Whole-cell proteome of wild-type Escherichia coli BW25113 growing exponentially in MOPS medium (rows 1–218 of 1744)

Wild-type Escherichia coli K-12 strain BW25113 was grown at 37 °C in MOPS-buffered defined medium and harvested in mid-exponential phase for whole-cell proteomics by data-independent acquisition. It was the reference strain in a study of the CP4-57 prophage and of tmRNA (ssrA), which frees ribosomes stalled on damaged messages.

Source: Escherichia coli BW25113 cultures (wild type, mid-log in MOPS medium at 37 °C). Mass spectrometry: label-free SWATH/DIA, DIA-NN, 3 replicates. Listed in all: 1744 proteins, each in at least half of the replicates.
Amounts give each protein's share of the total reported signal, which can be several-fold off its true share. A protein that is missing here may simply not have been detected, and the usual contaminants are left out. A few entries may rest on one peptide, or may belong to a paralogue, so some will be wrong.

1. Acyl carrier protein (acpP) [P0A6A8]: 1.6%
2. Outer membrane protein A (ompA) [P0A910]: 1.3%
3. Elongation factor Tu 1 (tufA/tufB) [P0CE47]: 1.2%
4. Large ribosomal subunit protein bL12 (rplL) [P0A7K2]: 1.2%
5. 5-methyltetrahydropteroyltriglutamate--homocysteine methyltransferase (metE) [P25665]: 1.2%
6. Glyceraldehyde-3-phosphate dehydrogenase A (gapA) [P0A9B2]: 0.99%
7. Large ribosomal subunit protein bL21 (rplU) [P0AG48]: 0.99%
8. Isocitrate dehydrogenase [NADP] (icd) [P08200]: 0.91%
9. Small ribosomal subunit protein bS1 (rpsA) [P0AG67]: 0.87%
10. Large ribosomal subunit protein uL2 (rplB) [P60422]: 0.85%
11. Isocitrate lyase (aceA) [P0A9G6]: 0.82%
12. Small ribosomal subunit protein uS10 (rpsJ) [P0A7R5]: 0.81%
13. Large ribosomal subunit protein uL5 (rplE) [P62399]: 0.79%
14. Large ribosomal subunit protein uL24 (rplX) [P60624]: 0.75%
15. Large ribosomal subunit protein uL30 (rpmD) [P0AG51]: 0.73%
16. Large ribosomal subunit protein uL10 (rplJ) [P0A7J3]: 0.69%
17. DNA-binding protein HU-alpha (hupA) [P0ACF0]: 0.69%
18. Small ribosomal subunit protein uS8 (rpsH) [P0A7W7]: 0.68%
19. Large ribosomal subunit protein bL20 (rplT) [P0A7L3]: 0.67%
20. Large ribosomal subunit protein uL4 (rplD) [P60723]: 0.66%
21. Large ribosomal subunit protein uL1 (rplA) [P0A7L0]: 0.64%
22. Large ribosomal subunit protein uL22 (rplV) [P61175]: 0.64%
23. Alkyl hydroperoxide reductase C (ahpC) [P0AE08]: 0.63%
24. Cold shock-like protein CspC (cspC) [P0A9Y6]: 0.62%
25. Aspartate carbamoyltransferase catalytic subunit (pyrB) [P0A786]: 0.62%
26. DNA-binding protein HU-beta (hupB) [P0ACF4]: 0.61%
27. Small ribosomal subunit protein uS17 (rpsQ) [P0AG63]: 0.61%
28. Malate dehydrogenase (mdh) [P61889]: 0.58%
29. Small ribosomal subunit protein uS5 (rpsE) [P0A7W1]: 0.58%
30. Small ribosomal subunit protein uS3 (rpsC) [P0A7V3]: 0.57%
31. Large ribosomal subunit protein bL19 (rplS) [P0A7K6]: 0.56%
32. Large ribosomal subunit protein uL11 (rplK) [P0A7J7]: 0.55%
33. Superoxide dismutase [Fe] (sodB) [P0AGD3]: 0.54%
34. Small ribosomal subunit protein uS4 (rpsD) [P0A7V8]: 0.53%
35. Large ribosomal subunit protein bL28 (rpmB) [P0A7M2]: 0.53%
36. Small ribosomal subunit protein bS21 (rpsU) [P68679]: 0.52%
37. Small ribosomal subunit protein uS15 (rpsO) [P0ADZ4]: 0.52%
38. Chaperonin GroEL (groEL) [P0A6F5]: 0.51%
39. Small ribosomal subunit protein bS16 (rpsP) [P0A7T3]: 0.51%
40. Large ribosomal subunit protein bL9 (rplI) [P0A7R1]: 0.51%
41. Small ribosomal subunit protein bS18 (rpsR) [P0A7T7]: 0.5%
42. Large ribosomal subunit protein uL3 (rplC) [P60438]: 0.5%
43. Large ribosomal subunit protein uL6 (rplF) [P0AG55]: 0.5%
44. ATP synthase subunit alpha (atpA) [P0ABB0]: 0.5%
45. Small ribosomal subunit protein uS12 (rpsL) [P0A7S3]: 0.5%
46. Large ribosomal subunit protein uL18 (rplR) [P0C018]: 0.49%
47. Outer membrane porin F (ompF) [P02931]: 0.48%
48. Elongation factor G (fusA) [P0A6M8]: 0.48%
49. Phosphoglycerate kinase (pgk) [P0A799]: 0.47%
50. Elongation factor Ts (tsf) [P0A6P1]: 0.47%
51. D-methionine-binding lipoprotein MetQ (metQ) [P28635]: 0.47%
52. Large ribosomal subunit protein bL17 (rplQ) [P0AG44]: 0.47%
53. Ketol-acid reductoisomerase (NADP(+)) (ilvC) [P05793]: 0.46%
54. Small ribosomal subunit protein uS11 (rpsK) [P0A7R9]: 0.46%
55. Aconitate hydratase B (acnB) [P36683]: 0.45%
56. Cold shock-like protein CspE (cspE) [P0A972]: 0.45%
57. Trigger factor (tig) [P0A850]: 0.44%
58. PTS system glucose-specific EIIA component (crr) [P69783]: 0.43%
59. Leu/Ile/Val-binding protein (livJ) [P0AD96]: 0.43%
60. Transaldolase B (talB) [P0A870]: 0.43%
61. Large ribosomal subunit protein uL15 (rplO) [P02413]: 0.42%
62. Cysteine synthase A (cysK) [P0ABK5]: 0.42%
63. D-3-phosphoglycerate dehydrogenase (serA) [P0A9T0]: 0.42%
64. Large ribosomal subunit protein uL14 (rplN) [P0ADY3]: 0.41%
65. Serine hydroxymethyltransferase (glyA) [P0A825]: 0.41%
66. Phospho-2-dehydro-3-deoxyheptonate aldolase, Phe-sensitive (aroG) [P0AB91]: 0.41%
67. Small ribosomal subunit protein bS20 (rpsT) [P0A7U7]: 0.4%
68. Pyruvate dehydrogenase E1 component (aceE) [P0AFG8]: 0.4%
69. Inorganic pyrophosphatase (ppa) [P0A7A9]: 0.4%
70. Fructose-bisphosphate aldolase class 2 (fbaA) [P0AB71]: 0.39%
71. Small ribosomal subunit protein uS7 (rpsG) [P02359]: 0.39%
72. Enolase (eno) [P0A6P9]: 0.39%
73. 6-phosphogluconate dehydrogenase, decarboxylating (gnd) [P00350]: 0.38%
74. 3-hydroxydecanoyl-[acyl-carrier-protein] dehydratase (fabA) [P0A6Q3]: 0.37%
75. Dihydrolipoyllysine-residue succinyltransferase component of 2-oxoglutarate dehydrogenase complex (sucB) [P0AFG6]: 0.37%
76. DNA-binding protein H-NS (hns) [P0ACF8]: 0.37%
77. Small ribosomal subunit protein uS13 (rpsM) [P0A7S9]: 0.36%
78. 2-iminobutanoate/2-iminopropanoate deaminase (ridA) [P0AF93]: 0.35%
79. Large ribosomal subunit protein uL13 (rplM) [P0AA10]: 0.34%
80. Peptidoglycan-associated lipoprotein (pal) [P0A912]: 0.34%
81. 3-oxoacyl-[acyl-carrier-protein] synthase 1 (fabB) [P0A953]: 0.34%
82. Nucleoside diphosphate kinase (ndk) [P0A763]: 0.33%
83. Small ribosomal subunit protein bS6 (rpsF) [P02358]: 0.33%
84. Small ribosomal subunit protein uS2 (rpsB) [P0A7V0]: 0.33%
85. ATP-dependent 6-phosphofructokinase isozyme 1 (pfkA) [P0A796]: 0.33%
86. Thioredoxin 1 (trxA) [P0AA25]: 0.33%
87. Threonine synthase (thrC) [P00934]: 0.31%
88. Large ribosomal subunit protein uL16 (rplP) [P0ADY7]: 0.31%
89. Small ribosomal subunit protein uS9 (rpsI) [P0A7X3]: 0.31%
90. Aspartate carbamoyltransferase regulatory chain (pyrI) [P0A7F3]: 0.31%
91. Adenylate kinase (adk) [P69441]: 0.3%
92. Inner membrane protein YagU (yagU) [P0AAA1]: 0.3%
93. Protease 7 (ompT) [P09169]: 0.3%
94. Small ribosomal subunit protein uS19 (rpsS) [P0A7U3]: 0.3%
95. Chaperone protein Skp (skp) [P0AEU7]: 0.29%
96. DNA-directed RNA polymerase subunit alpha (rpoA) [P0A7Z4]: 0.28%
97. Succinate--CoA ligase [ADP-forming] subunit beta (sucC) [P0A836]: 0.28%
98. Bifunctional aspartokinase/homoserine dehydrogenase 1 (thrA) [P00561]: 0.28%
99. Succinate dehydrogenase iron-sulfur subunit (sdhB) [P07014]: 0.28%
100. Succinate--CoA ligase [ADP-forming] subunit alpha (sucD) [P0AGE9]: 0.27%
101. Phosphoserine aminotransferase (serC) [P23721]: 0.27%
102. Thiol peroxidase (tpx) [P0A862]: 0.27%
103. Glutamine synthetase (glnA) [P0A9C5]: 0.26%
104. Large ribosomal subunit protein bL25 (rplY) [P68919]: 0.26%
105. ATP synthase subunit beta (atpD) [P0ABB4]: 0.26%
106. Toxin-antitoxin biofilm protein TabA (tabA) [P0AF96]: 0.26%
107. Co-chaperonin GroES (groES) [P0A6F9]: 0.26%
108. Aspartate-semialdehyde dehydrogenase (asd) [P0A9Q9]: 0.26%
109. Dihydrolipoyl dehydrogenase (lpdA) [P0A9P0]: 0.26%
110. Periplasmic oligopeptide-binding protein OppA (oppA) [P23843]: 0.25%
111. Citrate synthase (gltA) [P0ABH7]: 0.24%
112. NADP-specific glutamate dehydrogenase (gdhA) [P00370]: 0.24%
113. Inosine-5'-monophosphate dehydrogenase (guaB) [P0ADG7]: 0.24%
114. Formate acetyltransferase 1 (pflB) [P09373]: 0.24%
115. S-adenosylmethionine synthase (metK) [P0A817]: 0.24%
116. Adenylosuccinate synthetase (purA) [P0A7D4]: 0.24%
117. L-cystine-binding protein TcyJ (tcyJ) [P0AEM9]: 0.23%
118. Enoyl-[acyl-carrier-protein] reductase [NADH] FabI (fabI) [P0AEK4]: 0.23%
119. 2,3,4,5-tetrahydropyridine-2,6-dicarboxylate N-succinyltransferase (dapD) [P0A9D8]: 0.22%
120. DNA protection during starvation protein (dps) [P0ABT2]: 0.22%
121. Macrodomain Ori protein (maoP) [P0ADN2]: 0.22%
122. NAD(P) transhydrogenase subunit alpha (pntA) [P07001]: 0.22%
123. Uracil phosphoribosyltransferase (upp) [P0A8F0]: 0.22%
124. Malate synthase A (aceB) [P08997]: 0.21%
125. 2,3-bisphosphoglycerate-dependent phosphoglycerate mutase (gpmA) [P62707]: 0.21%
126. Outer membrane porin C (ompC) [P06996]: 0.21%
127. Phosphoenolpyruvate carboxylase (ppc) [P00864]: 0.21%
128. Glutamate synthase [NADPH] large chain (gltB) [P09831]: 0.21%
129. Leucine-responsive regulatory protein (lrp) [P0ACJ0]: 0.21%
130. Large ribosomal subunit protein uL29 (rpmC) [P0A7M6]: 0.21%
131. Sec translocon accessory complex subunit YajC (yajC) [P0ADZ7]: 0.21%
132. Chaperone protein DnaK (dnaK) [P0A6Y8]: 0.21%
133. Glutamate synthase [NADPH] small chain (gltD) [P09832]: 0.2%
134. Large ribosomal subunit protein bL36A (rpmJ) [P0A7Q6]: 0.2%
135. Phosphoribosylaminoimidazole-succinocarboxamide synthase (purC) [P0A7D7]: 0.19%
136. Triosephosphate isomerase (tpiA) [P0A858]: 0.19%
137. PTS system galactitol-specific EIIA component (gatA) [P69828]: 0.19%
138. Large ribosomal subunit protein bL33 (rpmG) [P0A7N9]: 0.19%
139. DNA-directed RNA polymerase subunit beta (rpoB) [P0A8V2]: 0.19%
140. Aspartate aminotransferase (aspC) [P00509]: 0.18%
141. Phosphoenolpyruvate-protein phosphotransferase (ptsI) [P08839]: 0.18%
142. Argininosuccinate synthase (argG) [P0A6E4]: 0.18%
143. Carbamoyl phosphate synthase small chain (carA) [P0A6F1]: 0.18%
144. ATP synthase subunit c (atpE) [P68699]: 0.18%
145. Large ribosomal subunit protein bL34 (rpmH) [P0A7P5]: 0.18%
146. Osmotically-inducible putative lipoprotein OsmE (osmE) [P0ADB1]: 0.18%
147. Integration host factor subunit alpha (ihfA) [P0A6X7]: 0.17%
148. Pyruvate kinase I (pykF) [P0AD61]: 0.17%
149. DNA-directed RNA polymerase subunit beta' (rpoC) [P0A8T7]: 0.17%
150. Osmotically-inducible protein Y (osmY) [P0AFH8]: 0.17%
151. Large ribosomal subunit protein bL31 (rpmE) [P0A7M9]: 0.17%
152. Translation initiation factor IF-2 (infB) [P0A705]: 0.16%
153. PTS system glucose-specific EIICB component (ptsG) [P69786]: 0.16%
154. Autonomous glycyl radical cofactor (grcA) [P68066]: 0.16%
155. Large ribosomal subunit protein bL35 (rpmI) [P0A7Q1]: 0.16%
156. Transketolase 1 (tktA) [P27302]: 0.16%
157. Dipeptide-binding protein (dppA) [P23847]: 0.15%
158. UTP--glucose-1-phosphate uridylyltransferase (galU) [P0AEP3]: 0.15%
159. Glutamate/aspartate import solute-binding protein (gltI) [P37902]: 0.15%
160. Ribosome-recycling factor (frr) [P0A805]: 0.15%
161. Asparagine--tRNA ligase (asnS) [P0A8M0]: 0.15%
162. ATP synthase gamma chain (atpG) [P0ABA6]: 0.15%
163. 3-oxoacyl-[acyl-carrier-protein] reductase FabG (fabG) [P0AEK2]: 0.15%
164. Lysine-sensitive aspartokinase 3 (lysC) [P08660]: 0.15%
165. 3-isopropylmalate dehydratase large subunit (leuC) [P0A6A6]: 0.14%
166. Large ribosomal subunit protein bL32 (rpmF) [P0A7N4]: 0.14%
167. D-tagatose-1,6-bisphosphate aldolase subunit GatY (gatY) [P0C8J6]: 0.14%
168. Carbamoyl phosphate synthase large chain (carB) [P00968]: 0.14%
169. Bifunctional aldehyde-alcohol dehydrogenase AdhE (adhE) [P0A9Q7]: 0.14%
170. Succinate dehydrogenase flavoprotein subunit (sdhA) [P0AC41]: 0.14%
171. Phenylalanine--tRNA ligase beta subunit (pheT) [P07395]: 0.13%
172. PTS system galactitol-specific EIIC component (gatC) [P69831]: 0.13%
173. PTS system galactitol-specific EIIB component (gatB) [P37188]: 0.13%
174. Leucine-specific-binding protein (livK/livJ) [P04816]: 0.13%
175. 2-oxoglutarate dehydrogenase E1 component (sucA) [P0AFG3]: 0.13%
176. 3-isopropylmalate dehydratase small subunit (leuD) [P30126]: 0.13%
177. ATP synthase subunit b (atpF) [P0ABA0]: 0.13%
178. Protein GrpE (grpE) [P09372]: 0.13%
179. Xanthine-guanine phosphoribosyltransferase (gpt) [P0A9M5]: 0.13%
180. Bacterial non-heme ferritin (ftnA) [P0A998]: 0.12%
181. Lysine--tRNA ligase (lysS/lysU) [P0A8N3]: 0.12%
182. FKBP-type peptidyl-prolyl cis-trans isomerase SlyD (slyD) [P0A9K9]: 0.12%
183. Major outer membrane lipoprotein Lpp (lpp) [P69776]: 0.12%
184. Superoxide dismutase [Mn] (sodA) [P00448]: 0.12%
185. D-tagatose-1,6-bisphosphate aldolase subunit GatZ (gatZ) [P0C8J8]: 0.12%
186. Small ribosomal subunit protein uS14 (rpsN) [P0AG59]: 0.12%
187. Potassium binding protein Kbp (kbp) [P0ADE6]: 0.12%
188. Protein-export protein SecB (secB) [P0AG86]: 0.12%
189. Biotin carboxyl carrier protein of acetyl-CoA carboxylase (accB) [P0ABD8]: 0.12%
190. PTS system mannose-specific EIIAB component (manX) [P69797]: 0.12%
191. Glucose-6-phosphate isomerase (pgi) [P0A6T1]: 0.12%
192. ATP synthase subunit delta (atpH) [P0ABA4]: 0.12%
193. Fumarate hydratase class I, aerobic (fumA) [P0AC33]: 0.11%
194. GTP cyclohydrolase 1 (folE) [P0A6T5]: 0.11%
195. Translation initiation factor IF-1 (infA) [P69222]: 0.11%
196. NAD(P) transhydrogenase subunit beta (pntB) [P0AB67]: 0.11%
197. Histidine-binding periplasmic protein (hisJ) [P0AEU0]: 0.11%
198. Adenylosuccinate lyase (purB) [P0AB89]: 0.11%
199. Homoserine kinase (thrB) [P00547]: 0.11%
200. Cell shape-determining protein MreB (mreB) [P0A9X4]: 0.11%
201. Dihydrolipoyllysine-residue acetyltransferase component of pyruvate dehydrogenase complex (aceF) [P06959]: 0.11%
202. Tryptophan synthase alpha chain (trpA) [P0A877]: 0.11%
203. Lactaldehyde dehydrogenase (aldA) [P25553]: 0.11%
204. Histidinol dehydrogenase (hisD) [P06988]: 0.11%
205. Sulfate adenylyltransferase subunit 1 (cysN) [P23845]: 0.1%
206. Bacterioferritin (bfr) [P0ABD3]: 0.1%
207. Ornithine carbamoyltransferase subunit I (argI/argF) [P04391]: 0.1%
208. Thiol:disulfide interchange protein DsbA (dsbA) [P0AEG4]: 0.1%
209. Entericidin B (ecnB) [P0ADB7]: 0.1%
210. 2-isopropylmalate synthase (leuA) [P09151]: 0.1%
211. Branched-chain-amino-acid aminotransferase (ilvE) [P0AB80]: 0.1%
212. UTP--glucose-1-phosphate uridylyltransferase (galF) [P0AAB6]: 0.1%
213. Spermidine/putrescine-binding periplasmic protein (potD) [P0AFK9]: 0.1%
214. Ribose-phosphate pyrophosphokinase (prs) [P0A717]: 0.1%
215. S-ribosylhomocysteine lyase (luxS) [P45578]: 0.1%
216. Bifunctional chorismate mutase/prephenate dehydratase (pheA) [P0A9J8]: 0.099%
217. Thioredoxin reductase (trxB) [P0A9P4]: 0.099%
218. Dihydroorotase (pyrC) [P05020]: 0.098%

Ribosomal proteins, elongation factors and acyl carrier protein dominate the top of the list, as expected for fast-growing cells. The cobalamin-independent methionine synthase MetE and aspartate carbamoyltransferase PyrB are also highly ranked, which fits cells making their own methionine and pyrimidines.